# Oxylipins in the heart of sedentary young adult male F344 rats

This material is heart tissue from six-month-old male Fischer 344 rats that served as sedentary controls in an eight-week progressive treadmill training study. The controls stood on a stationary treadmill on the trained rats' schedule. Oxylipins are signalling lipids formed by oxidation of polyunsaturated fatty acids, either enzymatically or spontaneously. They were purified from powdered heart by solid-phase extraction and measured by targeted LC-MS/MS.

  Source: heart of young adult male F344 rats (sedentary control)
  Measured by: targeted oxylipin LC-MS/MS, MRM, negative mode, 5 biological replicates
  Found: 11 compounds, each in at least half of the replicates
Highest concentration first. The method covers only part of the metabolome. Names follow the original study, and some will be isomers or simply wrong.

1. 9-HOTrE
2. 13-HpODE
3. PGE2
4. 11,12-EpETrE
5. 9-HETE
6. 13-HODE
7. 9-HODE
8. 13-oxoODE
9. LTB4
10. 12-HETE
11. 14,15-EpETrE

13-HpODE is the unstable hydroperoxide precursor of 13-HODE and can also arise from oxidation of linoleic acid after sampling. The 5-lipoxygenase product leukotriene B4 is made largely by leukocytes, so blood and immune cells in the tissue may contribute.